## Cyp12d1-p – Probable cytochrome P450 12d1 proximal, mitochondrial in Drosophila melanogaster

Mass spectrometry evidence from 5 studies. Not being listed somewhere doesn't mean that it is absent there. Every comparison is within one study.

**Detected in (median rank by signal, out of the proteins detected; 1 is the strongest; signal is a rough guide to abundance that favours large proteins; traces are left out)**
prepupa	#780 of 6900 (1 study)
larva	#780 of 5000 (1 study)
testis	#3500 of 5700 (1 study)

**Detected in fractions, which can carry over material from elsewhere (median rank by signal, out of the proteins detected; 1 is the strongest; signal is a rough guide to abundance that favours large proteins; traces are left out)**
S2 cells, lipid droplets	#580 of 4100 (1 study)

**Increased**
fat body of third instar Drosophila melanogaster larvae; POLγ exonuclease-deficient mtDNA mutator vs tamas wild-type control: 19× (n=4)
whole third instar Drosophila melanogaster larvae; POLγ exonuclease-deficient mtDNA mutator vs tamas wild-type control: 9.9× (n=4)

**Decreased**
adult female Drosophila melanogaster at day 4; Lsp2 RNAi vs lacZ RNAi control: 1.7× (n=6)

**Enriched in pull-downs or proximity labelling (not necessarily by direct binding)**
NeutrAvidin pull-downs of biotinylated proteins from fat body of Drosophila melanogaster larvae 0 h after wing imaginal disc ablation; ER BirA*G3-ER vs cytosolic V5-TurboID labeling: 2.3× (n=3)